Proteins detected in Drosophila S2 cells infected with cricket paralysis virus

Drosophila S2 cells were infected with cricket paralysis virus (CrPV) at a multiplicity of 10, harvested 6 hours later, and whole-cell lysates were digested with trypsin for LC-MS/MS. CrPV is a dicistrovirus whose intergenic IRES recruits ribosomes without initiation factors. The study analysed these lysates to look for peptides from ORFx, a short protein translated in the +1 frame downstream of that IRES. Host proteins were identified by searching a combined fly and CrPV protein database.

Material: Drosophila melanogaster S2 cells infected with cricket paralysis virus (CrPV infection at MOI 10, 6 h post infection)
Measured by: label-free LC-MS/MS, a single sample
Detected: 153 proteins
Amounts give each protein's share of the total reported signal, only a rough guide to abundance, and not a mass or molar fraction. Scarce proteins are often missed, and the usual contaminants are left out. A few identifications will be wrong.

Act5C/Act42A, Actin-5C: 9%
Pdi, Protein disulfide-isomerase: 5.6%
His4, Histone H4: 5.1%
His3, Histone H3: 3.8%
His2B, Histone H2B: 3.6%
eEF2, Eukaryotic translation elongation factor 2: 3.4%
eEF1alpha1/eEF1alpha2, Elongation factor 1-alpha 1: 3.2%
ERp60, Protein disulfide-isomerase: 3.1%
Hsp83, Heat shock protein 83: 3.1%
Hsc70-3, Endoplasmic reticulum chaperone BiP: 2.8%
blw, ATP synthase subunit alpha, mitochondrial: 2.4%
betaTub56D/betaTub85D, Tubulin beta-1 chain: 2.4%
alphaTub84D/alphaTub84B/alphaTub85E, Tubulin alpha-3 chain: 2.1%
ATPsynbeta, ATP synthase subunit beta, mitochondrial: 2%
Hsc70-4, Heat shock 70 kDa protein cognate 4: 2%
CaBP1, Protein disulfide-isomerase A6 homolog: 1.9%
porin, Voltage-dependent anion-selective channel: 1.7%
Hsp60A, Heat shock protein 60A: 1.4%
sesB, ADP,ATP carrier protein: 1.4%
tsr, Cofilin/actin-depolymerizing factor homolog: 1.2%
His2Av, Histone H2A.v: 1.2%
Dmel\CG2852, Peptidyl-prolyl cis-trans isomerase: 1.2%
Df31, Anon1A4: 1.1%
RpS3A, Small ribosomal subunit protein eS1: 1.1%
RpS3, Small ribosomal subunit protein uS3: 0.98%
RpS19a, Small ribosomal subunit protein eS19A: 0.9%
RpS4, Small ribosomal subunit protein eS4: 0.87%
Calr, Calreticulin: 0.87%
RpL3, Large ribosomal subunit protein uL3: 0.84%
14-3-3zeta, 14-3-3 protein zeta: 0.79%
14-3-3epsilon, 14-3-3 protein epsilon: 0.76%
Gp93, Heat shock protein 83: 0.74%
eEF1beta, Probable elongation factor 1-beta: 0.66%
RpLP1, Large ribosomal subunit protein P1: 0.66%
RpLP0, Large ribosomal subunit protein uL10: 0.63%
Prx2, Peroxiredoxin 2: 0.6%
RpL4, Large ribosomal subunit protein uL4: 0.58%
Cyp1, Peptidyl-prolyl cis-trans isomerase: 0.56%
Paics, Bifunctional phosphoribosylaminoimidazole carboxylase/phosphoribosylaminoimidazole succinocarboxamide synthetase: 0.55%
RpS2, Small ribosomal subunit protein uS5: 0.51%
RpL6, Large ribosomal subunit protein eL6: 0.49%
fabp, Fatty acid-binding protein, muscle: 0.49%
RpL7, Large ribosomal subunit protein uL30: 0.48%
Gapdh2/Gapdh1, Glyceraldehyde-3-phosphate dehydrogenase 2: 0.48%
RpL13, Large ribosomal subunit protein eL13: 0.48%
Fkbp12, Peptidyl-prolyl cis-trans isomerase Fkbp12: 0.47%
RpL18A, Large ribosomal subunit protein eL20: 0.45%
Sec61alpha, DSec61alpha: 0.45%
Cyt-c-p, Cytochrome c-2: 0.45%
eIF4A, Eukaryotic initiation factor 4A: 0.45%
Mpcp2, Phosphate carrier protein, mitochondrial: 0.44%
Tctp, Translationally-controlled tumor protein homolog: 0.41%
RpS15Aa/RpS15Ab, Small ribosomal subunit protein uS8A: 0.4%
eEF1gamma, Elongation factor 1-gamma: 0.39%
RpS7, Small ribosomal subunit protein eS7: 0.38%
RpS13, Small ribosomal subunit protein uS15: 0.38%
sqd, RNA-binding protein squid: 0.37%
Akap200, A-kinase anchor protein 200: 0.35%
Aldh, aldehyde dehydrogenase (NAD(+)): 0.35%
RpL5, Large ribosomal subunit protein uL18: 0.35%
RpL23A, FI01658p: 0.34%
RpL31, Large ribosomal subunit protein eL31: 0.34%
Cnx99A, Calnexin 99A, isoform A: 0.33%
bic, Transcription factor BTF3: 0.32%
scf, Reticulocalbin-3: 0.31%
RpL11, Large ribosomal subunit protein uL5: 0.31%
eEF5, Eukaryotic translation initiation factor 5A: 0.31%
Tapdelta, Translocon-associated protein subunit delta: 0.3%
RpL40/RpS27A/Ubi-p63E, Ubiquitin-ribosomal protein eL40 fusion protein: 0.3%
RpL23, Large ribosomal subunit protein uL14: 0.3%
Fkbp14, peptidylprolyl isomerase: 0.27%
RpS5a/RpS5b, Small ribosomal subunit protein uS7A: 0.26%
Dmel\CG11267, 10 kDa heat shock protein, mitochondrial: 0.25%
Idh, Isocitrate dehydrogenase: 0.25%
Nacalpha, Nascent polypeptide-associated complex subunit alpha: 0.25%
RpL22, Large ribosomal subunit protein eL22: 0.25%
Hsc70-5, Heat shock 70 kDa protein cognate 5: 0.25%
RpL19, Large ribosomal subunit protein eL19: 0.24%
Phb1, Prohibitin 1: 0.23%
RpL14, Large ribosomal subunit protein eL14: 0.23%
sta, Small ribosomal subunit protein uS2: 0.23%
Lam, Lamin Dm0: 0.22%
RpL21, Large ribosomal subunit protein eL21: 0.22%
Fkbp39, 39 kDa FK506-binding nuclear protein: 0.22%
RpL15, Large ribosomal subunit protein eL15: 0.22%
Nlp, Nucleoplasmin-like protein: 0.22%
RpL9, Large ribosomal subunit protein uL6: 0.22%
Rack1, Small ribosomal subunit protein RACK1: 0.21%
RpL18, Large ribosomal subunit protein eL18: 0.21%
RpS16, Small ribosomal subunit protein uS9: 0.21%
RpS18, Small ribosomal subunit protein uS13: 0.2%
RpS9, Small ribosomal subunit protein uS4: 0.19%
RpL7A, Large ribosomal subunit protein eL8: 0.18%
TER94, Transitional endoplasmic reticulum ATPase TER94: 0.18%
RpL13A, Large ribosomal subunit protein uL13: 0.17%
chic, Profilin: 0.17%
RpS8, Small ribosomal subunit protein eS8: 0.16%
Manf, Mesencephalic astrocyte-derived neurotrophic factor homolog: 0.16%
RpL10, Large ribosomal subunit protein uL16: 0.16%
RpS11, Small ribosomal subunit protein uS17: 0.15%
RpL36, Large ribosomal subunit protein eL36: 0.15%
Phb2, Prohibitin: 0.15%
RpL35A, Large ribosomal subunit protein eL33: 0.15%
Moe, Moesin/ezrin/radixin homolog 1: 0.14%
RpS10b, Small ribosomal subunit protein eS10B: 0.14%
Ar1, Aldo-keto reductase 1B: 0.14%
Arf4/Arf1, ADP ribosylation factor 4: 0.14%
RpL27A, Large ribosomal subunit protein uL15: 0.14%
RpS17, Small ribosomal subunit protein eS17: 0.14%
His1, Histone H1: 0.14%
Gale, UDP-glucose 4-epimerase: 0.14%
COX5A, Cytochrome c oxidase subunit 5A, mitochondrial: 0.14%
RpS23, Small ribosomal subunit protein uS12: 0.13%
CCT6, Chaperonin containing TCP1 subunit 6: 0.13%
Dmel\CG6891, Coactosin-like protein: 0.13%
RpS21, Small ribosomal subunit protein eS21: 0.13%
Hsp110, Hsc70Cb, isoform A: 0.12%
ATPsynCF6, ATP synthase-coupling factor 6, mitochondrial: 0.12%
Rab1, FI01544p: 0.12%
RpL24, Large ribosomal subunit protein eL24: 0.12%
ATPsynO, ATP synthase subunit O, mitochondrial: 0.11%
RpL17, Large ribosomal subunit protein uL22: 0.11%
SsRbeta, Translocon-associated protein subunit beta: 0.11%
AnxB9, Annexin B9: 0.11%
RpL28/Ak3, Large ribosomal subunit protein eL28: 0.097%
Chd64, Transgelin: 0.088%
Ran, GTP-binding nuclear protein Ran: 0.088%
La, La protein homolog: 0.084%
ATPsyndelta, ATP synthase F(1) complex subunit delta, mitochondrial: 0.083%
ATPsyngamma, ATP synthase subunit gamma, mitochondrial: 0.081%
ND-ACP, Acyl carrier protein, mitochondrial: 0.08%
eca, Transmembrane emp24 domain-containing protein eca: 0.076%
Jwa, PRA1 family protein: 0.071%
CCT3, T-complex protein 1 subunit gamma: 0.07%
SERCA, Calcium-transporting ATPase sarcoplasmic/endoplasmic reticulum type: 0.07%
CCT2, T-complex protein 1 subunit beta: 0.066%
RpS6, Small ribosomal subunit protein eS6: 0.065%
GstD1/GstD2, Glutathione S-transferase D1: 0.063%
Mdh2, Malate dehydrogenase, mitochondrial: 0.063%
baf, Barrier-to-autointegration factor: 0.059%
RpS24, 40S ribosomal protein S24: 0.057%
CCT1, T-complex protein 1 subunit alpha: 0.046%
RpL35, Large ribosomal subunit protein uL29: 0.042%
ATPsynB, ATP synthase subunit b, mitochondrial: 0.041%
Stip1, Stress-induced-phosphoprotein 1: 0.035%
Chc, Clathrin heavy chain: 0.028%
Mtpalpha, Trifunctional enzyme subunit alpha, mitochondrial: 0.023%
DppIII, Dipeptidyl peptidase 3: 0.021%
gammaCOP, Coatomer subunit gamma: 0.019%
Uba1, E1 ubiquitin-activating enzyme: 0.018%
Ndf, Cytokine-like nuclear factor N-PAC: 0.011%
OstDelta, Dolichyl-diphosphooligosaccharide--protein glycosyltransferase subunit 2: 0.0066%
mt:CoII, Cytochrome c oxidase subunit 2: 0.0054%

This is a shallow list of abundant fly proteins, topped by actin, protein disulfide-isomerase, core histones and the elongation factors eEF2 and eEF1alpha. ER-resident folding proteins are prominent: Pdi, ERp60, the BiP homolog Hsc70-3, CaBP1 and calreticulin all rank near the top. Mitochondrial ATP synthase subunits, porin, the ADP/ATP carrier sesB and many ribosomal proteins make up much of the rest. Values are each protein's share of the total measured intensity, not absolute amounts.